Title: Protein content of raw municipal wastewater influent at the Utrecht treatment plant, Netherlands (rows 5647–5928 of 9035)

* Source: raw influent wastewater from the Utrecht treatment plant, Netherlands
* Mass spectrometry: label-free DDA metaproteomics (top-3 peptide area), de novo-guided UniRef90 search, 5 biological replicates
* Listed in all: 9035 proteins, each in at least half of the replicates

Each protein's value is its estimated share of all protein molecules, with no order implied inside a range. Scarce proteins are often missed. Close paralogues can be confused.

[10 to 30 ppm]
gene or accession	protein	organism
A0A031GTL4	Succinate dehydrogenase flavoprotein subunit	
A0A031LVY1	NADH dehydrogenase	
A0A145WNA0	Large ribosomal subunit protein uL1	
A0A191TH29	SusC/RagA family protein	
A0A1F8W4C1	Alkyl hydroperoxide reductase subunit F	
A0A1Q6JTT5	DNA-directed RNA polymerase subunit beta	
A0A1U9JRT8	OmpA-like domain-containing protein	
A0A1Y4CQQ4	Aspartate-semialdehyde dehydrogenase	
A0A1Y5DV77	Glyceraldehyde-3-phosphate dehydrogenase	
A0A2R7PXQ0	Co-chaperonin GroES	
A0A2Z5K6V5	Elongation factor G	
A0A357WW16	Pyruvate kinase	
A0A3R6Y1T5	3-hydroxybutyryl-CoA dehydrogenase	
A0A522SDA3	Nitrate reductase subunit alpha	
A0A5C2GF77	IGH + IGL c539_heavy_IGHV5-51_IGHD4-17_IGHJ3	Homo sapiens
A0A5C2GSV1	IG c1774_heavy_IGHV5-51_IGHD3-22_IGHJ3	Homo sapiens
A0A5C7QWE0	Aldehyde-alcohol dehydrogenase	
A0A5C8CAB3	Alkyl hydroperoxide reductase subunit F	
A0A5C9CZ40	Alkyl hydroperoxide reductase subunit F	
A0A7L5ZI07	Malate dehydrogenase	
A0A7L8V3M4	Elongation factor Ts	
A0A7S5C0D5	IGH c1572_heavy_IGHV5-51_IGHD3-22_IGHJ4	Homo sapiens
A0A7S5C3C7	IGH c2344_heavy_IGHV5-51_IGHD4-23_IGHJ5	Homo sapiens
A0A7X8L5I6	Pyruvate:ferredoxin oxidoreductase	
A0A8D0LQI9	Glucose-6-phosphate isomerase	
A0A8D0M7E5	Alpha-actinin-1	
A0A940TBJ6	Sn-glycerol-3-phosphate ABC transporter ATP-binding protein UgpC	
A0AA44MME2	Alkyl hydroperoxide reductase subunit F	
acnB	Aconitate hydratase B	Malaciobacter molluscorum
acpP_3	Acyl carrier protein	Pseudomonas fluorescens
ACTN1	Alpha-actinin-1	Homo sapiens
adhE_1	Aldehyde-alcohol dehydrogenase	Ruminococcus bromii
ahpF	Alkyl hydroperoxide reductase subunit F	Acinetobacter proteolyticus
ahpF_1	Alkyl hydroperoxide reductase subunit F	Acinetobacter johnsonii
artJ	Arginine and ornithine binding protein	Aeromonas schubertii
atpD	ATP synthase subunit beta	Aliarcobacter cryaerophilus
B4DW52	Actin cytoplasmic 2	Homo sapiens
BJI46_14515	Alkyl hydroperoxide reductase subunit F	Acinetobacter qingfengensis
BN536_00926	MGS-like domain-containing protein	Phocaeicola plebeius
BWK72_14590	Porin domain-containing protein	Rhodoferax ferrireducens
CAP51_09745	Alkyl hydroperoxide reductase subunit F	Acinetobacter populi
CJ671_03090	Transporter	Aliarcobacter cryaerophilus
CRV07_13790	Citrate synthase	Halarcobacter ebronensis
cshA	DEAD-box ATP-dependent RNA helicase CshA	Trichococcus ilyis
DMB65_02905	TonB-dependent receptor	Flavobacterium cheongpyeongense
DPEP1	Dipeptidase	Gallus gallus
DW064_07865	Tetracycline resistance protein TetQ	Segatella copri
DXA63_13080	PorT family protein	Segatella copri
EHLA_0974	CO dehydrogenase flavoprotein-like FAD-binding subdomain 2	Anaerobutyricum hallii
EUS_23890	Flagellin	[Eubacterium] siraeum
fdh3B	Formate dehydrogenase FDH3 subunit beta	Arcobacter cryaerophilus
ftnA	Ferritin	Phocaeicola plebeius
fusA_2	Elongation factor G	Streptomyces chartreusis
FYJ72_04720	PorT family protein	Segatella copri
gap	Glyceraldehyde-3-phosphate dehydrogenase	Roseburia intestinalis
groES	Co-chaperonin GroES	Aeromonas enteropelogenes
groS	Co-chaperonin GroES	Aeromonas veronii
HMPREF1065_03948	SusC/RagA family TonB-linked outer membrane protein	Phocaeicola dorei
iscS	Cysteine desulfurase IscS	Acinetobacter baumannii
J2W1J6	Argininosuccinate synthase	
KCJAJFAP_01392	Bacterial extracellular solute-binding protein	Collinsella aerofaciens
L1MNC6	Succinate dehydrogenase or fumarate reductase flavoprotein subunit	
maeB	MaeB	Laribacter hongkongensis
mdh	Malate dehydrogenase	Polaromonas sp.
nrdA	Ribonucleoside-diphosphate reductase	Malaciobacter marinus
ompA_3	Outer membrane protein A	Klebsiella grimontii
pckA	Phosphoenolpyruvate carboxykinase (ATP)	Parabacteroides distasonis
PHAVU_007G192800g	Cupin type-1 domain-containing protein	Phaseolus vulgaris
PREVCOP_06090	SusD family protein	Segatella copri
PROLM25	13 kDa prolamin C	Oryza sativa
R5FW80	Elongation factor Tu	
R6DK90	L-fucose isomerase C-terminal domain-containing protein	
RJG54_05225	Meso-diaminopimelate D-dehydrogenase	Arcobacter sp. AZ-2023
RP29_14370	Porin	Acidovorax temperans
rplA	Large ribosomal subunit protein uL1	Bacteroides thetaiotaomicron
rplY	Large ribosomal subunit protein bL25	Cloacibacterium normanense
rpsA	30S ribosomal protein S1	Paralysiella testudinis
rpsC	Small ribosomal subunit protein uS3	Gardnerella vaginalis
rpsC	Small ribosomal subunit protein uS3	Bifidobacterium longum
SAMN02982919_01336	Alkyl hydroperoxide reductase subunit F	Giesbergeria anulus
SAMN05216287_3814	Alcohol dehydrogenase	Pseudomonas kuykendallii
SAMN05421664_0465	Cold shock protein (Beta-ribbon CspA family)	Chryseobacterium soldanellicola
thiC	Phosphomethylpyrimidine synthase	Candidatus Marinarcus aquaticus
UniRef100_UPI0004935C0D	co-chaperone GroES	
UniRef100_UPI0005A9B211	co-chaperone GroES	
UniRef100_UPI0005B1E45D	co-chaperone GroES	
UniRef100_UPI000683636D	co-chaperone GroES	
UniRef100_UPI000D01BD95	formate dehydrogenase FDH3 subunit beta	
UniRef100_UPI00131FE6B9	co-chaperone GroES	
UniRef100_UPI0013C96962	formate C-acetyltransferase	
UniRef100_UPI0013CB2E95	formate C-acetyltransferase	
UniRef100_UPI00164A944E	major outer membrane protein	
UniRef100_UPI001C86489E	co-chaperone GroES	
UniRef100_UPI001CC539DA	co-chaperone GroES	
UniRef100_UPI0020916638	co-chaperone GroES	
UniRef100_UPI0023F118EC	co-chaperone GroES	
UniRef100_UPI002954E5B8	formate C-acetyltransferase	
UniRef100_UPI0029D996B9	co-chaperone GroES	
UniRef90_UPI000447D415	alkyl hydroperoxide reductase subunit F	
UniRef90_UPI00047AD04C	BMP family ABC transporter substrate-binding protein	
UniRef90_UPI000480114E	porin	
UniRef90_UPI00057D7DC4	alkyl hydroperoxide reductase subunit F	
UniRef90_UPI0008D8DB5F	BT_3928 family protein	
UniRef90_UPI000E5C1777	RNA chaperone Hfq	
UniRef90_UPI00125EC9F8	alkyl hydroperoxide reductase subunit F	
UniRef90_UPI00148F42A9	FAD-dependent oxidoreductase	
UniRef90_UPI0015B4D280	ferritin	
UniRef90_UPI00164A944E	major outer membrane protein	
UniRef90_UPI00190D01A9	alkyl hydroperoxide reductase subunit F	
UniRef90_UPI00191A7B0B	isocitrate lyase	
UniRef90_UPI001ABC8FDE	alkyl hydroperoxide reductase subunit F	
UniRef90_UPI001C6797F3	dipeptidase 1 isoform X1	
UniRef90_UPI00203FDE79	ABC transporter substrate-binding protein	
UniRef90_UPI0021CD2D30	FAD-dependent oxidoreductase	
UniRef90_UPI00236157A0	alkyl hydroperoxide reductase subunit F	
UniRef90_UPI0023F256BF	50S ribosomal protein L20	
UniRef90_UPI002445FAF5	IgGFc-binding protein	
UniRef90_UPI0025431608	polyribonucleotide nucleotidyltransferase	
UniRef90_UPI0025759B86	FAD-dependent oxidoreductase	
UniRef90_UPI00258A919A	FAD-dependent oxidoreductase	
UniRef90_UPI0025FA6D2D	citrate synthase	
UniRef90_UPI00262DCE2A	porin	
UniRef90_UPI002730D25D	alkyl hydroperoxide reductase subunit F	
UniRef90_UPI0027D223AE	ABC transporter substrate-binding protein	
UniRef90_UPI0028A678E0	NAD(P)-binding domain-containing protein	
UniRef90_UPI0028EA1D07	alkyl hydroperoxide reductase subunit F	
UniRef90_UPI002C559F72	chaperonin GroEL	
UniRef90_UPI002E2CB690	NADP-specific glutamate dehydrogenase	
UniRef90_UPI002E777446	extracellular solute-binding protein	
UniRef90_UPI002E783342	glycogen/starch/alpha-glucan family phosphorylase	
VITFI_CDS0313	Alkyl hydroperoxide reductase protein F	Vitreoscilla filiformis

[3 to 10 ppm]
gene or accession	protein name	organism
A0A068YR07	Glycerol-3-phosphate ABC transporter permease protein UgpA (TC 3.A.1.1.3)	
A0A0E2GNT9	LemA family protein	
A0A0Q8TIK1	Co-chaperonin GroES	
A0A0U5ML58	Pyruvate phosphate dikinase	
A0A1C5TDZ8	Flagellin	
A0A1H0UXC4	Outer membrane protein (Porin)	
A0A1H4HWG2	Large ribosomal subunit protein bL12	
A0A1Y4TCN0	Elongation factor G	
A0A2E0F4V7	Glutamate dehydrogenase	
A0A2G2G9W9	Elongation factor G	
A0A2U1C379	TRAP-type mannitol/chloroaromatic compound transport system substrate-binding protein	
A0A2U1CAJ8	Nitrous-oxide reductase	
A0A2V2EYI2	ABC transporter substrate-binding protein	
A0A353A234	Chaperonin GroEL	
A0A363TWE4	Chaperonin GroEL	
A0A373XU75	Dockerin domain-containing protein	
A0A3A8FNT3	LemA family protein	
A0A3R6UYA0	Extracellular solute-binding protein	
A0A494TGA0	NADH:quinone oxidoreductase I chain G	
A0A4Q0Z642	ATP synthase subunit beta	
A0A4Q0ZW04	Lon protease	
A0A4V1LUU3	Lon protease	
A0A519SEU7	50S ribosomal protein L6	
A0A522SG21	ATP synthase subunit beta	
A0A542AJD2	ABC-type glycerol-3-phosphate transport system substrate-binding protein	
A0A5C8BW04	DNA-directed RNA polymerase subunit	
A0A5C8CCA0	Amidophosphoribosyltransferase	
A0A6N8H1U6	BMP family ABC transporter substrate-binding protein	
A0A7S5C4D5	IGH c3983_heavy_IGHV3-30_IGHD1-26_IGHJ1	Homo sapiens
A0A7V8G135	ATP synthase subunit alpha	
A0A8E0V829	Phosphoenolpyruvate carboxykinase (ATP)	
A0A927VMQ3	Small ribosomal subunit protein uS3	
A0A947A431	methylmalonyl-CoA mutase	
A0A963NJL1	TRAP transporter substrate-binding protein DctP	
A0A976LR59	Elongation factor Tu	
A0A9D5YA13	NIF system FeS cluster assembly NifU N-terminal domain-containing protein	
A0AA37JAV4	SusC/RagA family TonB-linked outer membrane protein	
A0AA46QGP6	Porin	
A0AA97F2G5	LemA family protein	
A9J31_02290	LemA family protein	Acinetobacter gandensis
ABSDF0307	LemA family protein	Acinetobacter baumannii
aceA	Isocitrate lyase	Noviherbaspirillum pedocola
ACIAD3347	LemA family protein	Acinetobacter baylyi
adh	Aldehyde dehydrogenase	Flavobacterium bizetiae
atpA	ATP synthase subunit alpha	Coprococcus catus
atpA	ATP synthase subunit alpha	Cloacibacterium normanense
AV274_2739	Cysteine protease 1	Blastocystis sp. subtype 1
AWE51_16220	Isocitrase	Aquimarina aggregata
B0682_04930	Glutamine synthetase	Lwoffella lincolnii
BHF72_1332	TonB-dependent receptor family protein	Cloacibacterium normanense
BJI46_04815	LemA family protein	Acinetobacter qingfengensis
C6X1Z4	Small ribosomal subunit protein uS3	
CAP51_11590	LemA family protein	Acinetobacter populi
CDG60_16710	LemA family protein	Acinetobacter chinensis
cdhC	CO-methylating acetyl-CoA synthase	Marvinbryantia formatexigens
CJ671_07060	Meso-diaminopimelate D-dehydrogenase	Aliarcobacter cryaerophilus
CP963_04125	Single-stranded DNA-binding protein	Arcobacter cloacae
cpn60	60 kDa chaperonin	Oxalicibacterium horti
ddh	Meso-diaminopimelate D-dehydrogenase	Aliarcobacter cryaerophilus
DW250_01685	TonB-dependent receptor	Segatella copri
E3N88_11997	DNA-directed RNA polymerase	Mikania micrantha
ES754_00990	Aromatic hydrocarbon degradation protein	Psychrobacter frigidicola
ETF27_05915	OmpA-like domain-containing protein	Prevotella brunnea
F7D74_09135	TonB-dependent receptor	Segatella copri
F994_00891	Solute-binding protein family 3/N-terminal domain-containing protein	Acinetobacter bohemicus
fdhA	Formate dehydrogenase N alpha subunit selenocysteine-containing	Aliarcobacter skirrowii
frlB	Fructosamine deglycase frlB	Faecalibacterium prausnitzii
FSC09_01290	LemA family protein	Acinetobacter indicus
G2W53_022537	Glyceraldehyde-3-phosphate dehydrogenase	Senna tora
gap	Glyceraldehyde-3-phosphate dehydrogenase	Gottfriedia endophytica
gap	Glyceraldehyde-3-phosphate dehydrogenase	Pseudolactococcus raffinolactis
GCWU000342_01748	NIF system FeS cluster assembly NifU N-terminal domain-containing protein	Shuttleworthella satelles
glgA	Glycogen synthase	Mordavella massiliensis
glgC	Glucose-1-phosphate adenylyltransferase	Trichococcus pasteurii
groEL	Chaperonin GroEL	Flavihumibacter solisilvae
groL1	Chaperonin GroEL	Formosimonas limnophila
HMPREF6485_1089	OmpA family protein	Segatella buccae
I593_03721	LemA protein	Acinetobacter tandoii
JCM15093_2015	Lipoprotein	Bacteroides graminisolvens
lon	Lon protease	Arcobacter ellisii
lon	Lon protease	Poseidonibacter parvus
lon	Lon protease	Malaciobacter pacificus
lpdA	Dihydrolipoyl dehydrogenase	Sedimentitalea arenosa
M622_08465	ABC transporter substrate-binding protein	Thauera terpenica
MASP2	Mannan-binding lectin serine protease 2	Homo sapiens
mdh	Malate dehydrogenase	Laribacter hongkongensis
N9KI30	LemA family protein	
ompX	Outer membrane protein X	Escherichia coli
OsI_15081	ATP synthase subunit alpha mitochondrial	Oryza sativa
pckA	Phosphoenolpyruvate carboxykinase (ATP)	Acetivibrio ethanolgignens
pflB	Formate acetyltransferase	Wujia chipingensis
ppdK	Pyruvate phosphate dikinase	Parabacteroides distasonis
purF	Amidophosphoribosyltransferase	Acinetobacter baumannii
pykF	Pyruvate kinase	Plesiomonas shigelloides
R6CL77	Alpha-glucan phosphorylase	
RA16	Alpha-amylase/trypsin inhibitor RA16	Oryza sativa
rplA	Large ribosomal subunit protein uL1	Merdimmobilis hominis
rplB	Large ribosomal subunit protein uL2	Bifidobacterium adolescentis
rplB	Large ribosomal subunit protein uL2	Verminephrobacter eiseniae
rplE	Large ribosomal subunit protein uL5	uncultured Anaerotruncus
rplN	Large ribosomal subunit protein uL14	Neisseria gonorrhoeae
rpsC	Small ribosomal subunit protein uS3	Anaerobutyricum hallii
rpsC	Small ribosomal subunit protein uS3	Rhodoferax fermentans
RSSSTS7063_00613	Bacterial extracellular solute-binding protein	Blautia luti
SAMN02745243_01902	Glyceraldehyde-3-phosphate dehydrogenase	Hespellia stercorisuis
SAMN02982919_01470	Outer membrane protein (Porin)	Giesbergeria anulus
SAMN05216337_1020144	Cold-shock DNA-binding protein family	Bradyrhizobium brasilense
SAMN05216551_11247	Respiratory nitrate reductase beta subunit	Chitinasiproducens palmae
SAMN05421749_10444	LemA protein	Acinetobacter marinus
SAMN05660349_02216	Biopolymer transport protein ExbB	Parabacteroides chartae
ssb	Single-stranded DNA-binding protein	Aliarcobacter butzleri
SUBVAR_05525	Basic membrane protein	Subdoligranulum variabile
SUBVAR_06736	ABC transporter solute-binding protein	Subdoligranulum variabile
tkt	Transketolase thiamine diphosphate binding domain protein	Hallella bergensis
tolQ_1	Colicin uptake protein TolQ	Kaistella antarctica
Tpal_595	Solute-binding protein family 5 domain-containing protein	Trichococcus palustris
tufA_1	Elongation factor Tu	Candidatus Gullanella endobia
typA	Large ribosomal subunit assembly factor BipA	Agrobacterium fabrum
UniRef100_UPI00112F45AD	diaminopimelate dehydrogenase	
UniRef100_UPI0011DEFF2C	nitrate reductase catalytic subunit NapA	
UniRef100_UPI0022E81DD4	trigger factor	
UniRef100_UPI0029BA0748	formate dehydrogenase subunit alpha	
UniRef90_UPI0003B377AC	50S ribosomal protein L6	
UniRef90_UPI0008FC2F20	endopeptidase La	
UniRef90_UPI000F5ADD1E	phosphoenolpyruvate--protein phosphotransferase	
UniRef90_UPI000F89A3F8	polyribonucleotide nucleotidyltransferase	
UniRef90_UPI000F912804	transporter substrate-binding domain-containing protein	
UniRef90_UPI0012919BEC	porin	
UniRef90_UPI0013D00307	LemA family protein	
UniRef90_UPI001408E7C2	elongation factor G	
UniRef90_UPI00140E76AB	OmpH family outer membrane protein	
UniRef90_UPI00156F1D25	ABC transporter substrate-binding protein	
UniRef90_UPI0015FD4BB5	YadA-like family protein	
UniRef90_UPI00166EFC43	SusC/RagA family TonB-linked outer membrane protein	
UniRef90_UPI001E635D02	OmpA family protein	
UniRef90_UPI001F4FC13D	LemA family protein	
UniRef90_UPI0020C704F3	endopeptidase La	
UniRef90_UPI00242E7F1A	type I glyceraldehyde-3-phosphate dehydrogenase	
UniRef90_UPI0025BDA3FD	BMP family ABC transporter substrate-binding protein	
UniRef90_UPI0025BEAC3E	putative porin	
UniRef90_UPI00263C8ABF	PrpF domain-containing protein	
UniRef90_UPI00263CC4C2	PrpF domain-containing protein	
UniRef90_UPI0026E0CAB1	TonB-dependent receptor	
UniRef90_UPI0028E661F8	transporter substrate-binding domain-containing protein	
UniRef90_UPI002A748DF2	30S ribosomal protein S4	
UniRef90_UPI002AFE3B3B	porin	
UniRef90_UPI002B252093	single-stranded DNA-binding protein	
UniRef90_UPI002D115AA4	catechol 2 3-dioxygenase	
UniRef90_UPI002D1E6AA8	LemA family protein	
UniRef90_UPI002E1B86CB	OmpA family protein	
VEHSUH05_02120	SLH domain-containing protein	Veillonella denticariosi